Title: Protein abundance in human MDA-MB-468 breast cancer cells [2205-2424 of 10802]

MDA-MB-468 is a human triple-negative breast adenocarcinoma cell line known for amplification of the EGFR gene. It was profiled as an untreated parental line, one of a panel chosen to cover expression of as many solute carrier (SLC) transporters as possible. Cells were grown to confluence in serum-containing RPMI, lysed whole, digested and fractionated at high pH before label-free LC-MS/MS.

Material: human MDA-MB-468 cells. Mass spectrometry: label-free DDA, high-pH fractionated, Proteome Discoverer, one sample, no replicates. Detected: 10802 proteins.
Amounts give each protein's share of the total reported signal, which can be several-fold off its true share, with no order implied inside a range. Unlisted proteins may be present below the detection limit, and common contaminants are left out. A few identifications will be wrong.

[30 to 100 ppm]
symbol,description
AAK1,AP2-associated protein kinase 1
ABCF3,ATP-binding cassette sub-family F member 3
ABI2,Abl interactor 2
ACOT9,"Acyl-coenzyme A thioesterase 9, mitochondrial"
ACY1,Aminoacylase-1
AKAP8,A-kinase anchor protein 8
ANKFY1,Rabankyrin-5
APLP2,Amyloid beta precursor like protein 2
APPL1,DCC-interacting protein 13-alpha
ARHGAP5,Rho GTPase-activating protein 5
ARRB1,Beta-arrestin-1
ASAH1,Acid ceramidase
ASPSCR1,Tether containing UBX domain for GLUT4
ATG9A,Autophagy-related protein 9A
ATP2B4,Plasma membrane calcium-transporting ATPase 4
ATP5F1EP2,"ATP synthase subunit epsilon-like protein, mitochondrial"
ATP6AP1,V-type proton ATPase subunit S1
ATRIP,ATR-interacting protein
BCS1L,Mitochondrial chaperone BCS1
BRCC3,Lys-63-specific deubiquitinase BRCC36
BRD4,Bromodomain-containing protein 4
BRK1,Protein BRICK1
C11orf98,Uncharacterized protein C11orf98
C6orf132,Uncharacterized protein C6orf132
CAMK2D,Calcium/calmodulin-dependent protein kinase type II subunit delta
CASK,Peripheral plasma membrane protein CASK
CCDC22,Coiled-coil domain-containing protein 22
CEBPB,CCAAT/enhancer-binding protein beta
CEP170,Centrosomal protein of 170 kDa
CMTR1,Cap-specific mRNA (nucleoside-2'-O-)-methyltransferase 1
COG5,Conserved oligomeric Golgi complex subunit 5
COG7,Conserved oligomeric Golgi complex subunit 7
COX6B1,Cytochrome c oxidase subunit 6B1
CPD,Carboxypeptidase D
CRAT,Carnitine O-acetyltransferase
CRYAB,Alpha-crystallin B chain
CTNNBL1,Beta-catenin-like protein 1
CUL9,Cullin-9
CYP1B1,Cytochrome P450 1B1
DCAF13,DDB1- and CUL4-associated factor 13
DCAF7,DDB1- and CUL4-associated factor 7
DCTN4,Dynactin subunit 4
DCUN1D5,DCN1-like protein 5
DDX20,Probable ATP-dependent RNA helicase DDX20
DDX24,ATP-dependent RNA helicase DDX24
DDX47,Probable ATP-dependent RNA helicase DDX47
DDX51,ATP-dependent RNA helicase DDX51
DERA,Deoxyribose-phosphate aldolase
DHRS1,Dehydrogenase/reductase SDR family member 1
DHRS4,Dehydrogenase/reductase SDR family member 4
DICER1,Endoribonuclease Dicer
DNTTIP2,Deoxynucleotidyltransferase terminal-interacting protein 2
DPF2,Zinc finger protein ubi-d4
DTX3L,E3 ubiquitin-protein ligase DTX3L
EFHD2,EF-hand domain-containing protein D2
EIF2B5,Translation initiation factor eIF2B subunit epsilon
ELP2,Elongator complex protein 2
ENOSF1,Mitochondrial enolase superfamily member 1
EPN1,Epsin-1
ERLIN2,Erlin-2
FBLIM1,Filamin-binding LIM protein 1
FBXO22,F-box only protein 22
FBXO3,F-box only protein 3
GABPA,GA-binding protein alpha chain
GALNT3,Polypeptide N-acetylgalactosaminyltransferase 3
GEMIN4,Gem-associated protein 4
GMPR2,GMP reductase 2
GNAS,Guanine nucleotide-binding protein G(s) subunit alpha isoforms XLas
GNL2,Nucleolar GTP-binding protein 2
GNS,N-acetylglucosamine-6-sulfatase
GPRIN1,G protein-regulated inducer of neurite outgrowth 1
GSK3B,Glycogen synthase kinase-3 beta
GTF3C5,General transcription factor 3C polypeptide 5
GTSE1,G2 and S phase-expressed protein 1
HARS2,"Histidine--tRNA ligase, mitochondrial"
HDHD5,Haloacid dehalogenase-like hydrolase domain-containing 5
HEBP2,Heme-binding protein 2
HINT2,Adenosine 5'-monophosphoramidase HINT2
HOOK3,Protein Hook homolog 3
HPCAL1,Hippocalcin-like protein 1
IDH3G,"Isocitrate dehydrogenase [NAD] subunit gamma, mitochondrial"
IK,Protein Red
KIF23,Kinesin-like protein KIF23
KRI1,Protein KRI1 homolog
LAMP2,Lysosome-associated membrane glycoprotein 2
LARP4,La-related protein 4
LARP4B,La-related protein 4B
LCN2,Neutrophil gelatinase-associated lipocalin
LEMD3,Inner nuclear membrane protein Man1
LIMS1,LIM and senescent cell antigen-like-containing domain protein 1
LRPAP1,Alpha-2-macroglobulin receptor-associated protein
LSM2,U6 snRNA-associated Sm-like protein LSm2
LYAR,Cell growth-regulating nucleolar protein
MAGED2,Melanoma-associated antigen D2
MAGT1,Dolichyl-diphosphooligosaccharide--protein glycosyltransferase subunit MAGT1
METAP2,Methionine aminopeptidase 2
METTL3,N(6)-adenosine-methyltransferase catalytic subunit METTL3
MLEC,Malectin
MMS19,MMS19 nucleotide excision repair protein homolog
MOB1B,MOB kinase activator 1B
MRE11,Double-strand break repair protein MRE11
MRPL15,Large ribosomal subunit protein uL15m
MRPL17,Large ribosomal subunit protein bL17m
MRPL27,Large ribosomal subunit protein bL27m
MRPL45,Large ribosomal subunit protein mL45
MRPS15,Small ribosomal subunit protein uS15m
MRPS30,Large ribosomal subunit protein mL65
MTMR1,Phosphatidylinositol-3-phosphate phosphatase MTMR1
MTX2,Metaxin-2
MVK,Mevalonate kinase
MYCBP,c-Myc-binding protein
NAXD,ATP-dependent (S)-NAD(P)H-hydrate dehydratase
NCAPD3,Condensin-2 complex subunit D3
NCOR1,Nuclear receptor corepressor 1
NDUFA12,NADH dehydrogenase [ubiquinone] 1 alpha subcomplex subunit 12
NDUFA8,NADH dehydrogenase [ubiquinone] 1 alpha subcomplex subunit 8
NDUFS7,"NADH dehydrogenase [ubiquinone] iron-sulfur protein 7, mitochondrial"
NECTIN4,Nectin-4
NEK9,Serine/threonine-protein kinase Nek9
NFKB1,Nuclear factor NF-kappa-B p105 subunit
NHERF2,Na(+)/H(+) exchange regulatory cofactor NHE-RF2
NHLRC2,NHL repeat-containing protein 2
NMD3,60S ribosomal export protein NMD3
NMI,N-myc-interactor
NOL10,Nucleolar protein 10
NOP14,Nucleolar protein 14
NUMB,Protein numb homolog
NUP188,Nucleoporin NUP188
NUSAP1,Nucleolar and spindle-associated protein 1
NVL,Nuclear valosin-containing protein-like
OBSL1,Obscurin-like protein 1
OSTF1,Osteoclast-stimulating factor 1
P4HA2,Prolyl 4-hydroxylase subunit alpha-2
PANK4,4'-phosphopantetheine phosphatase
PARD3,Partitioning defective 3 homolog
PATJ,InaD-like protein
PBK,Lymphokine-activated killer T-cell-originated protein kinase
PCNP,PEST proteolytic signal-containing nuclear protein
PI4KA,Phosphatidylinositol 4-kinase alpha
PIK3R4,Phosphoinositide 3-kinase regulatory subunit 4
PLEKHA6,Pleckstrin homology domain-containing family A member 6
PMVK,Phosphomevalonate kinase
PNPO,Pyridoxine-5'-phosphate oxidase
POLA1,DNA polymerase alpha catalytic subunit
POLDIP2,Polymerase delta-interacting protein 2
POP1,Ribonucleases P/MRP protein subunit POP1
PPIE,Peptidyl-prolyl cis-trans isomerase E
PPP2R5A,Serine/threonine-protein phosphatase 2A 56 kDa regulatory subunit alpha isoform
PPP4R2,Serine/threonine-protein phosphatase 4 regulatory subunit 2
PRKRA,Interferon-inducible double-stranded RNA-dependent protein kinase activator A
PRPF31,U4/U6 small nuclear ribonucleoprotein Prp31
PTBP3,Polypyrimidine tract-binding protein 3
PURB,Transcriptional regulator protein Pur-beta
RAB11FIP1,Rab11 family-interacting protein 1
RAP1B,Ras-related protein Rap-1b
RASA1,Ras GTPase-activating protein 1
RASAL2,Ras GTPase-activating protein nGAP
RBBP9,Serine hydrolase RBBP9
RBM12B,RNA-binding protein 12B
RBM27,RNA-binding protein 27
RDH10,Retinol dehydrogenase 10
RHEB,GTP-binding protein Rheb
RHOC,Rho-related GTP-binding protein RhoC
RHOG,Rho-related GTP-binding protein RhoG
RIOX2,Ribosomal oxygenase 2
RIPK1,Receptor-interacting serine/threonine-protein kinase 1
RNF214,RING finger protein 214
RPL36A,Large ribosomal subunit protein eL42
RPL7L1,Ribosomal protein uL30-like
RPP30,Ribonuclease P protein subunit p30
RPP40,Ribonuclease P protein subunit p40
RPRD1B,Regulation of nuclear pre-mRNA domain-containing protein 1B
RRP9,U3 small nucleolar RNA-interacting protein 2
SCAF4,SR-related and CTD-associated factor 4
SEC14L2,SEC14-like protein 2
SETD3,Actin-histidine N-methyltransferase
SETX,Probable helicase senataxin
SHMT1,"Serine hydroxymethyltransferase, cytosolic"
SMAP,Small acidic protein
SMG9,Nonsense-mediated mRNA decay factor SMG9
SMNDC1,Survival of motor neuron-related-splicing factor 30
SNX1,Sorting nexin-1
SORL1,Sortilin-related receptor
SPAST,Spastin
SPATS2L,SPATS2-like protein
STING1,Stimulator of interferon genes protein
STK10,Serine/threonine-protein kinase 10
STK26,Serine/threonine-protein kinase 26
STXBP3,Syntaxin-binding protein 3
SUN2,SUN domain-containing protein 2
SURF4,Surfeit locus protein 4
TBC1D2,TBC1 domain family member 2A
TEP1,Telomerase protein component 1
THEM6,Protein THEM6
TIAL1,Nucleolysin TIAR
TOMM20,Mitochondrial import receptor subunit TOM20 homolog
TRIM16,Tripartite motif-containing protein 16
TRIM24,Transcription intermediary factor 1-alpha
TRIM26,Tripartite motif-containing protein 26
TRIP4,Activating signal cointegrator 1
TRIR,Telomerase RNA component interacting RNase
TRMT6,tRNA (adenine(58)-N(1))-methyltransferase non-catalytic subunit TRM6
TTK,Dual specificity protein kinase TTK
TUBGCP3,Gamma-tubulin complex component 3
UBAC2,Ubiquitin-associated domain-containing protein 2
UFSP2,Ufm1-specific protease 2
UTP20,Small subunit processome component 20 homolog
UTP25,U3 small nucleolar RNA-associated protein 25 homolog
UTP4,U3 small nucleolar RNA-associated protein 4 homolog
VPS28,Vacuolar protein sorting-associated protein 28 homolog
WDHD1,WD repeat and HMG-box DNA-binding protein 1
WDR70,WD repeat-containing protein 70
WDR75,WD repeat-containing protein 75
WNK2,Serine/threonine-protein kinase WNK2
YBX3,Y-box-binding protein 3
YRDC,Threonylcarbamoyl-AMP synthase
YY1,Transcriptional repressor protein YY1
ZC3H4,Zinc finger CCCH domain-containing protein 4
ZCCHC8,Zinc finger CCHC domain-containing protein 8
ZFPL1,Zinc finger protein-like 1